Homo sapiens PYROXD2, Pyridine nucleotide-disulfide oxidoreductase domain-containing protein 2

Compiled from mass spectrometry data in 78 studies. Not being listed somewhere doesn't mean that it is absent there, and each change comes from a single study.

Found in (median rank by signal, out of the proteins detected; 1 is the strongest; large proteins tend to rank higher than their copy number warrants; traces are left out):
- nasal mucosa: #1500 of 4000 (1 study)
- cultured adipocytes: #2100 of 6000 (1 study)
- right atrial appendage: #1700 of 3900 (1 study)
- subcutaneous adipose tissue: #1700 of 3900 (1 study)
- cardiac organoids: #2200 of 5200 (2 studies, 1600 to 2700)
- skin tumor: #2500 of 6500 (1 study)
- heart left ventricle: #2500 of 6800 (2 studies, 2000 to 3000)
- iPSC-derived cardiomyocytes: #1800 of 3300 (3 studies, 1600 to 2000)
- epithelium overlying fibroblastic foci: #1600 of 2500 (1 study)
- pancreatic tumor: #2900 of 7600 (1 study)
- RH36 cells: #2300 of 4300 (1 study)
- left ventricle: #2500 of 5000 (3 studies, 2500 to 3000)
- aortic smooth muscle cells: #2700 of 5300 (1 study)
- A549 cells (Homo sapiens with Influenza A virus): #3500 of 8800 (2 studies, 3000 to 4000)
- differentiated neural progenitor cells: #3000 of 5900 (1 study)
- MD55A3 cells: #3400 of 7700 (1 study)
- hTERT RPE-1 cells: #3400 of 7100 (1 study)
- liver: #3000 of 5500 (2 studies, 1400 to 4500)
- anterior lens capsule: #3000 of 5500 (1 study)
- interventricular septum: #3000 of 5400 (1 study)
- endothelial colony forming cells: #3700 of 8300 (1 study)
- temporal artery: #2700 of 4200 (1 study)
- iPSC-derived cardioids: #2800 of 4600 (1 study)
- hepatocytes: #3000 of 5100 (1 study)
- HSMM-C3 cells: #2800 of 4100 (1 study)
- MCF-7 cells: #3800 of 7300 (8 studies, middle half 2900 to 4800)
- MDA-MB-231 cells: #4100 of 8500 (4 studies, 3000 to 5000)
- breast: #3900 of 7300 (1 study)
- pancreatic islets: #3900 of 6900 (1 study)
- thoracic aorta: #3900 of 6800 (1 study)
- HPAC cells: #3800 of 6100 (1 study)
- A549 cells: #4200 of 7400 (3 studies, 3500 to 4600)
- right atrium: #3600 of 5300 (1 study)
- left atrium: #3600 of 5300 (1 study)
- synovial fibroblasts: #3900 of 6000 (1 study)
- U2OS cells: #4800 of 8700 (1 study)
- cultured cancer cells: #4900 of 8300 (1 study)
- RD cells: #4800 of 7700 (2 studies, 3200 to 6500)
- mesenchymal stem cells: #4900 of 7500 (1 study)
- CD34+ hematopoietic stem/progenitor cells: #4800 of 7000 (1 study)
- PSN1 cells: #5500 of 8900 (1 study)

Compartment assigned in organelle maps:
- mitochondrion: liver, SGBS adipocytes

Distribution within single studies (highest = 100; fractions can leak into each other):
- MCF7 cells 100, HCC70 cells 96, HCC1569 cells 75, HCC1937 cells 26, down to SK-BR-3 cells 17
- MDA-MB-157 cells 100, MCF7 cells 72, SUM149PT cells 30, CAL-51 cells 25, down to BT-20 cells 11
- HCC2157 cells 100, MDA-MB-231 cells 81, MDA-MB-453 cells 45, HCC1937 cells 42, down to BT-549 cells 33
- P30-OHKUBO cells 100, Kasumi-10 cells 46, BE-13 cells 43, KARPAS-45 cells 43, down to SEM cells 11
- adipocytes 100, white adipose tissue 73, stromal vascular fraction 43
- fractions of MDA-MB-231 cells: motile vesicles 100, blebbisomes 56, large extracellular vesicles 31

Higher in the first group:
- human A549 lung adenocarcinoma cells; bleomycin (60 ug/mL, 72 h) vs DMSO control: 1.9× (n=5)
- NP-40-insoluble fraction of human IMR90 lung fibroblasts; replicative senescent vs proliferative: 2× (n=4)
- NP-40-insoluble fraction of human IMR90 lung fibroblasts; replicative senescent vs proliferative, both ATP-supplemented: 1.8× (n=4)
- NP-40-soluble fraction of human IMR90 lung fibroblasts; replicative senescent vs proliferative: 1.7× (n=4)
- NP-40-soluble fraction of human IMR90 lung fibroblasts; replicative senescent vs proliferative, both ATP-supplemented: 1.8× (n=4)
- total lysate of human IMR90 lung fibroblasts; replicative senescent vs proliferative: 1.6× (n=4)
- human IMR90 lung fibroblasts; replicative senescent vs proliferative cells: 1.6× (n=4)
- human IMR90 lung fibroblasts; replicative senescence vs proliferative cells: 1.6× (n=4)
- human IMR90 lung fibroblasts; replicative senescence vs proliferative: 1.5× (n=4)
- human IMR90 lung fibroblasts; replicative senescence vs proliferative, both treated with 8 uM Bortezomib for 4 h: 1.5× (n=4)
- H9 human embryonic stem cells differentiating into induced neurons by NGN2 induction; day 2 vs day 0 of neuronal differentiation: 1.6× (n=2)
- H9 human embryonic stem cells differentiating into induced neurons by NGN2 induction; day 4 vs day 0 of neuronal differentiation: 3× (n=2)
- H9 human embryonic stem cells differentiating into induced neurons by NGN2 induction; day 6 vs day 0 of neuronal differentiation: 3.6× (n=2)
- H9 human embryonic stem cells differentiating into induced neurons by NGN2 induction; day 8 vs day 0 of neuronal differentiation: 3.6× (n=2); this study has 2 more such comparisons
- human iPSC-derived cardiomyocytes; day 60 vs day 5 of maturation, wild type: 120× (n=3)
- human iPSC-derived cardiomyocytes; day 60 vs day 5 of maturation, cTnC D65A mutant: 37× (n=3)
- human Ff-I01 iPSCs differentiated into hepatocyte-like cells in 2D culture; day 17 of differentiation vs day 0 iPSCs: 2.9× (n=2)
- human LNCaP prostate cancer cells vs human RWPE-1 benign prostate epithelial cells; LNCaP prostate cancer cells vs benign RWPE-1 cells, both in MEM: quantified only in LNCaP (n=3)
- human MDA-MB-231 breast cancer cells; palbociclib (7 days) vs DMSO, in serum-containing medium: 2.2× (n=2)
- human MDA-MB-231 breast cancer cells; palbociclib (7 days) vs DMSO, serum-free medium for the last 24 h: 2.3× (n=3)
- human PaTu-8902 pancreatic cancer cells; 500 nM brequinar (7 days) vs DMSO: 1.5× (n=3)
- human ReNcell neural stem cells differentiated into neurons; day 3 vs day 0 of neuronal induction, 2D culture: 3.6× (n=2)
- human ReNcell neural stem cells differentiated into neurons; day 8 vs day 0 of neuronal induction, 2D culture: 3.6× (n=2)
- human ReNcell neural stem cells differentiated into neurons; day 18 vs day 0 of neuronal induction, 2D culture: 2.7× (n=2)
- human ReNcell neural stem cells differentiated into neurons; day 3 vs day 0 of neuronal induction, 3D culture: 2× (n=2); this study has 2 more such comparisons

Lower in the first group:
- human A375 melanoma cells; riboflavin-deficient vs 1 µM riboflavin medium, 144 h: 1.9× (n=5)
- adrenal gland tissue from children; adrenocortical tumour vs normal adrenal tissue: 1.9× (n=32)
- surgically resected breast tissue from patients with triple-negative breast cancer; triple-negative breast tumor vs matched adjacent non-tumor tissue: 2.4× (n=9)
- laser-microdissected epithelial cells from human fallopian tube lesions and high-grade serous carcinoma; invasive carcinoma vs FOXJ1-negative epithelium: 1.9× (n=6)
- proliferative early-passage human IMR90 lung fibroblasts; DMAG-17 (3 days) vs untreated: 1.5× (n=3)
- proliferative early-passage human IMR90 lung fibroblasts; hydrogen peroxide (2 h, lysed 24 h later) vs untreated: 2.1× (n=3)
- human induced pluripotent stem cells 201B7 vs human dermal fibroblasts HDF1388 in culture; iPSC 201B7 vs parental dermal fibroblasts: quantified only in Fibroblasts (n=3)
- early-stage non-small cell lung cancer tumours; squamous cell carcinoma vs adenocarcinoma: 1.5× (n=32)
- early-stage non-small cell lung cancer tumours; large cell carcinoma vs adenocarcinoma: 1.4× (n=22)
- early-stage non-small cell lung cancer tumours; large cell neuroendocrine carcinoma vs adenocarcinoma: 1.5× (n=10)
- human MCF7 breast cancer cells; long-term estrogen-deprived (LTED) vs parental, both serum-starved and unstimulated: 3.8× (n=3)
- human MCF7 breast cancer cells; tamoxifen-resistant (TAMR) vs parental, both serum-starved and unstimulated: 4.2× (n=3)
- human MCF7 breast cancer cells; tamoxifen-resistant (TAMR) cells with 4-hydroxytamoxifen vs parental cells in normal medium: 1.8× (n=3)
- human NCI-H1944 lung adenocarcinoma cells; IFN-γ (48 h) vs no IFN-γ, both with negative control siRNA: 1.3× (n=3)
- human PaTu-8902 pancreatic cancer cells; 5 uM brequinar (7 days) vs DMSO: 1.3× (n=3)
- human RPE1 cells arrested in G1 with palbociclib; palbociclib alone (enlarged) vs palbociclib plus Torin1 for 6 days: 2.8× (n=3)
- human RPE1 cells arrested in G1 with palbociclib; enlarged cells vs contact-inhibited cells, both in palbociclib for 6 days: 2× (n=3)
- in vitro differentiated human SGBS adipocytes; rosiglitazone vs DMSO (8 days): 1.8× (n=3)
- human U251 glioblastoma cells under continuous temozolomide treatment; temozolomide for 6 days vs untreated: 1.5× (n=5)
- human U251 glioblastoma cells under continuous temozolomide treatment; temozolomide for 21 days vs untreated: 2× (n=5)

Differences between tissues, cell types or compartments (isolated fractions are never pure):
- Homo sapiens; primary adipocytes vs stromal vascular fraction: 2.3× higher (n=7)
- extracellular vesicles from human MDA-MB-231 breast cancer cells; MoVes vs small EVs: quantified only in MoVes (n=3)